**Protein-glutamine gamma-glutamyltransferase K (TGM1), Homo sapiens**

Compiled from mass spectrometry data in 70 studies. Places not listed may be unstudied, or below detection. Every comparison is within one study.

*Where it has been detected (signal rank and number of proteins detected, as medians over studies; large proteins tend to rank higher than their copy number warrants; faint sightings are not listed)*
• epidermis  rank 76 of 1000 (5 studies, 49 to 1200)
• esophagus  rank 140 of 2800 (6 studies, 65 to 1000)
• organotypic epidermis  rank 240 of 6700 (1 study)
• cervix  rank 80 of 460 (1 study)
• sweat  rank 120 of 920 (2 studies, 110 to 120)
• vagina (microbial community with Homo sapiens)  rank 96 of 520 (1 study)
• saliva (microbial community with Homo sapiens)  rank 150 of 1100 (1 study)
• fingerprint skin  rank 36 of 57 (1 study)
• skin organoid epidermis  rank 470 of 7100 (1 study)
• esophageal epithelium  rank 300 of 2500 (1 study)
• gingival crevicular fluid (Homo sapiens with microbial community)  rank 300 of 2500 (1 study)
• saliva  rank 180 of 780 (8 studies, middle half 150 to 340)
• gingiva  rank 300 of 1400 (1 study)
• buccal epithelial cells  rank 170 of 440 (1 study)
• stratum corneum  rank 520 of 3500 (1 study)
• skin dermal-epidermal junction  rank 280 of 920 (1 study)
• hair shaft  rank 200 of 440 (2 studies, 150 to 240)
• head and neck squamous cell carcinoma tumor  rank 1200 of 9200 (1 study)
• sputum  rank 590 of 1800 (3 studies, 250 to 1100)
• N/TERT-1 keratinocytes  rank 1200 of 6900 (1 study)
• tonsil  rank 1100 of 5000 (1 study)
• dental plaque (microbial community with Homo sapiens)  rank 840 of 2500 (1 study)
• skin  rank 960 of 2900 (9 studies, middle half 190 to 1400)
• oral squamous cell carcinoma  rank 1300 of 4600 (1 study)
• ocular surface  rank 990 of 1600 (1 study)
• oral squamous cell carcinoma tissue  rank 1000 of 1700 (1 study)
• melanoma  rank 2000 of 6100 (2 studies, 1900 to 2100)
• keratinocytes  rank 2500 of 4600 (2 studies, 1600 to 3300)
• HaCaT cells  rank 3100 of 6200 (4 studies, 1200 to 6300)
• epidermis of skin equivalent  rank 2400 of 3700 (1 study)
• MCF7 cells  rank 4400 of 8300 (1 study)

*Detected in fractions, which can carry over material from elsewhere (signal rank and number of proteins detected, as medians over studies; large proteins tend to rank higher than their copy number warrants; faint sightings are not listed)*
• skin, amyloid fibril extract  rank 160 of 1900 (1 study)
• salivary pellicle, 3-min pellicle  rank 130 of 440 (1 study)
• saliva, extracellular vesicles  rank 230 of 1100 (1 study)
• keratinocytes, culture medium  rank 340 of 1200 (1 study)
• N/TERT keratinocytes, cell surface  rank 580 of 2800 (1 study)

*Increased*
• toxic epidermal necrolysis vs healthy skin [pan-cytokeratin-positive keratinocytes laser-microdissected from FFPE skin biopsies of people]: 3.5x (n=5)
• lesional vs non-lesional skin of psoriasis patients [laser-microdissected inner epidermis (excluding stratum corneum) of human skin biopsies]: 2.2x (n=8)
• lesional psoriasis skin vs healthy control skin [laser-microdissected inner epidermis (excluding stratum corneum) of human skin biopsies]: 2x (n=8)
• passage 0 vs day 17 of differentiation [human induced pluripotent stem cells differentiated into keratinocytes in culture]: 1.6x (n=5)
• abrocitinib 4 weeks vs before treatment, lesional skin [skin tape strips from adults with moderate-to-severe atopic dermatitis, abrocitinib arm]: 2.3x (n=11)

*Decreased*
• active eosinophilic esophagitis vs controls without active disease [esophageal biopsies from people]: 2.4x (n=15)
• Barrett's esophagus vs normal esophagus [esophageal biopsies from humans]: 20x (n=5)
• eosinophilic esophagitis vs healthy control [esophageal epithelial biopsies from adults]: 2x (n=10)
• 0.22 um filtration vs non-processed [stimulated whole saliva pooled from healthy adult volunteers]: quantified only in Non-processed (n=3)

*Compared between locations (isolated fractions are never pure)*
• cultured fibroblasts vs cultured keratinocytes [Homo sapiens]: quantified only in keratinocytes (n=5)

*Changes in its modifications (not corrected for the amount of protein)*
• T22 phosphorylation (P22735): 10% serum (10 min) vs untreated [human HaCaT cells]: 28x higher (n=4)